Homo sapiens SIVA1 (Apoptosis regulatory protein Siva)

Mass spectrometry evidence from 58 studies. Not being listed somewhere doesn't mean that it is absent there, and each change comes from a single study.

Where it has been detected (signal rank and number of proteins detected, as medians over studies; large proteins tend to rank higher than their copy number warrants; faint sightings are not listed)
• MOLT-4 cells [no. 2200 of 5600 (2 studies, 1700 to 2700)]
• Flp-In 293 cells [no. 3400 of 7700 (1 study)]
• RKO cells [no. 3400 of 7000 (1 study)]
• Flp-In T-REx 293 cells [no. 3700 of 8300 (1 study)]
• embryoid bodies [no. 4100 of 7200 (1 study)]
• Jurkat cells [no. 4000 of 6700 (8 studies, middle half 3400 to 4100)]
• MCF-7 cells [no. 4200 of 7400 (1 study)]
• LNCaP AI cells [no. 4100 of 6700 (1 study)]
• HT-29 cells [no. 4100 of 6800 (1 study)]
• SW620 cells [no. 4300 of 7200 (1 study)]
• HEK293T cells [no. 4400 of 7000 (5 studies, 3400 to 6400)]
• VL-17A cells [no. 4100 of 6100 (1 study)]
• HEK293 Flp-In cells [no. 4900 of 8400 (1 study)]
• induced pluripotent stem cells [no. 4700 of 7200 (1 study)]
• prostate cancer cells [no. 5500 of 9600 (1 study)]
• MD55A3 cells [no. 4900 of 7700 (1 study)]
• HAP1 cells [no. 5000 of 7600 (1 study)]
• SW480 cells [no. 5300 of 8000 (2 studies, 4100 to 6400)]
• lymphoma cell lines [no. 5600 of 9100 (1 study)]
• HEK293 cells [no. 5600 of 9100 (2 studies, 5100 to 6200)]
• SK-MEL-28 cells [no. 6200 of 11000 (1 study)]
• HCT116 cells [no. 6700 of 11000 (1 study)]

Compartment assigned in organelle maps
• nucleus [NCI-H1568 cells, NCI-H1975 cells, NCI-H2009 cells]
• cytosol, including cytoskeleton [HCC827 cells]

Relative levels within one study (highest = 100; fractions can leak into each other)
• HCC1187 cells 100, LCC2 cells 97, MCF7 cells 74, HCC1569 cells 71, down to HCC1954 cells 24
• HCC1143 cells 100, CAL-51 cells 47, MCF7 cells 44, MDA-MB-157 cells 43, down to BT-20 cells 21
• MDA-MB-453 cells 100, HCC1937 cells 70, BT-549 cells 66, MDA-MB-231 cells 59, down to SUM185PE cells 40
• COG-LL-317 cells 100, MOLT-3 cells 80, MOLT-4 cells 77, ALL-SIL cells 76, down to ALL-PO cells 10
• Jurkat cells 100, HEK293T cells 35, CAL-33 cells 34, SK-N-AS cells 12
• Jurkat cells 100, MCF7 cells 31, LPS141 cells 23, A431 cells 23, down to NCI-H1975 cells 13

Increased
• human 22Rv1 prostate cancer cells vs human RWPE-1 benign prostate epithelial cells; 22Rv1 prostate cancer cells vs benign RWPE-1 cells, both in MEM: 1.5x (n=3)
• primary B cells isolated from human peripheral blood and cultured; EBV infection (2 days) vs uninfected: 1.5x (n=3)
• primary B cells isolated from human peripheral blood and cultured; EBV infection (4 days) vs uninfected: 3.8x (n=3)
• primary B cells isolated from human peripheral blood and cultured; EBV infection (7 days) vs uninfected: 3.3x (n=3)
• primary B cells isolated from human peripheral blood and cultured; EBV infection (14 days) vs uninfected: 2.7x (n=3)
• primary B cells isolated from human peripheral blood and cultured; EBV infection (28 days) vs uninfected: 2.8x (n=3)
• cultured human cells (FamC set); Torin vs DMSO: 1.4x (n=4)
• embryoid bodies differentiated from human hi12 iPSCs vs human hi12 induced pluripotent stem cells; embryoid bodies vs iPSCs: 1.3x (n=3)
• human HCT116 cells with auxin-inducible degron-tagged UPF1; auxin-induced UPF1 depletion (15 h) vs DMSO: 1.5x (n=5)
• crude chromatin fraction of human HEK293 cells; heat shock vs control: 3.4x (n=3)
• crude chromatin fraction of human HEK293 cells; heat shock followed by recovery vs control: 3.6x (n=3)
• human HEK293T cells; chronic heat stress 39 °C for 1 day vs 37 °C, wild type: 3.6x (n=3)
• human HEK293T cells; chronic heat stress 39 °C for 4 days vs 37 °C, wild type: 2x (n=3)
• human HEK293T cells; MG132 vs DMSO in complete medium: 3.1x (n=4)
• human HEK293T cells; MG132 vs DMSO in cysteine-free medium: 3.1x (n=4)
• human HFFF-TERT fibroblasts; MG132 (from 2 h after infection) vs no MG132, in vaccinia virus infection at 12 h: 6.4x (n=3)
• human HT-1080 fibrosarcoma cells; elesclomol with CuCl2 vs vehicle (DMSO): 1.6x (n=3)
• human IMR90 lung fibroblasts; 8 uM Bortezomib (4 h) vs untreated, senescent cells: 2.4x (n=4)
• human MCF7 breast cancer cells; long-term estrogen-deprived (LTED) vs parental, both serum-starved and unstimulated: 2.1x (n=3)
• human MCF7 breast cancer cells; tamoxifen-resistant (TAMR) vs parental, both serum-starved and unstimulated: 1.6x (n=3)
• human MCF7 breast cancer cells; long-term estrogen-deprived (LTED) cells in their own estrogen-free medium vs parental cells in normal medium: 2.4x (n=3)
• human MCF7 breast cancer cells; tamoxifen-resistant (TAMR) cells with 4-hydroxytamoxifen vs parental cells in normal medium: 1.8x (n=3)
• human MCF7 breast cancer cells; long-term estrogen deprivation vs parental regular medium: 2.2x (n=3)
• human OPM2 multiple myeloma cells; 100 nM carfilzomib (4 h) vs DMSO: 1.6x (n=3)
• human OPM2 multiple myeloma cells; 3 nM carfilzomib (16 h) vs DMSO: 2x (n=3)
• human U251 glioblastoma cells under continuous temozolomide treatment; temozolomide for 21 days vs untreated: 1.7x (n=5)

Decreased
• human A431 epidermoid carcinoma cells; gefitinib (48 h) vs untreated, both with control siRNA: 1.3x (n=3)
• human A431 epidermoid carcinoma cells; gefitinib (48 h) vs untreated, both with BCL6 siRNA: 1.5x (n=3)
• human A549 lung epithelial cells; A. baumannii outer membrane vesicles (100 μg/ml, 3 h) vs PBS: 3.3x (n=5)
• cultured human cells (FamC set); Torin plus ATR inhibitor vs Torin alone: 1.6x (n=4)
• embryoid bodies differentiated from human HS980 embryonic stem cells vs human HS980 embryonic stem cells; embryoid body differentiation vs undifferentiated stem cells: 1.3x (n=3)
• human HCC827 lung adenocarcinoma cells; gefitinib-resistant HCC827/GR vs parental HCC827: quantified only in HCC827 parental (n=3)
• human HEK293 Flp-In T-REx cells with tetracycline-induced KRAS-APEX2 fusion; KRAS G13D vs wild-type KRAS expression: 1.8x (n=3)
• human HEK293T cells; DMAC1 knockout vs wild type: quantified only in wild type (n=3)
• human HEK293T cells; NDUFAF4 knockout vs wild type: 1.6x (n=3)
• human HFFF-TERT fibroblasts; vaccinia virus 8 h vs 18 h mock: 1.4x (n=3)
• human HFFF-TERT fibroblasts; vaccinia virus 12 h vs 18 h mock: 1.5x (n=3)
• human HFFF-TERT fibroblasts; vaccinia virus 18 h vs 18 h mock: 1.6x (n=3)
• human HT29 colorectal cancer cells; PHD2 and GSTP1 double knockout vs control: quantified only in Control (n=3)
• human Jurkat T cells; activation for 6 h vs unstimulated: 1.8x (n=3)
• human Jurkat T cells; activation for 18 h vs unstimulated: 2.5x (n=3)
• human LNCaP cells grown in charcoal-stripped serum medium; 10 nM R1881 vs ethanol vehicle: quantified only in vehicle (n=3)
• human MM.1S multiple myeloma cells; palbociclib (24 h) vs DMSO: 1.7x (n=2)
• human MM.1S multiple myeloma cells; YKL-06-102 (24 h) vs DMSO: 1.7x (n=2)
• human NCI-H1944 lung adenocarcinoma cells; IFN-γ (24 h) vs no IFN-γ, both with negative control siRNA: 1.6x (n=3)
• human NCI-H1944 lung adenocarcinoma cells; IFN-γ (48 h) vs no IFN-γ, both with negative control siRNA: 1.8x (n=3)
• human NCI-H1944 lung adenocarcinoma cells; IFN-γ (24 h) vs no IFN-γ, both with PTP4A1 siRNA: 2.1x (n=3)
• human NCI-H1944 lung adenocarcinoma cells; IFN-γ (48 h) vs no IFN-γ, both with PTP4A1 siRNA: 1.4x (n=3)
• human pancreatic ductal adenocarcinoma cells; JWJ-01-306 (5 days) vs DMSO: 2x (n=3)
• human PC3 cells; compound T (48 h) vs DMSO: quantified only in PC3 DMSO (n=3)
• human RC-K8 lymphoma cell clones; ZNF217 knockout vs wild type: 3x (n=4)
• human SW1222 colorectal cancer cells; hypoxia vs normoxia, both at pH 7.4: 2.2x (n=3)
• human SW1222 colorectal cancer cells; hypoxia vs normoxia, both at pH 6.4: 2.8x (n=3)
• human SW1222 colorectal cancer cells; acidic pH 6.4 vs pH 7.4, both in hypoxia: 2.6x (n=3)
• human SW620 colorectal adenocarcinoma cells vs human SW480 colorectal adenocarcinoma cells; SW620 vs SW480 cells: 1.6x (n=3)
• human VL-17A cells (HepG2 derivative overexpressing alcohol dehydrogenase and CYP2E1); 100 mM ethanol for 48 h vs untreated: 5.4x (n=5)

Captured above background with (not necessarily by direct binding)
• streptavidin pull-downs of biotinylated proteins from human A375 melanoma cells expressing TurboID-HMGB2 vs streptavidin pull-downs of biotinylated proteins from human A375 melanoma cells expressing nuclear-localized TurboID; TurboID-HMGB2 pull-down vs nuclear-localized TurboID control: 2x (n=3)
• RNA-binding protein pull-downs from human Jurkat T cells co-incubated with EVs from RBE cells; EV RNA-tagged pull-down vs control, 1 h co-incubation: 3.4x (n=3)

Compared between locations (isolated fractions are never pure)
• Homo sapiens; RKO cells vs iPSCs: 1.5x higher (n=3)

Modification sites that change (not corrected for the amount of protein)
• S70 phosphorylation (O15304): human DLD-1 cells; 10% serum (10 min) vs untreated: 3.2x higher (n=4)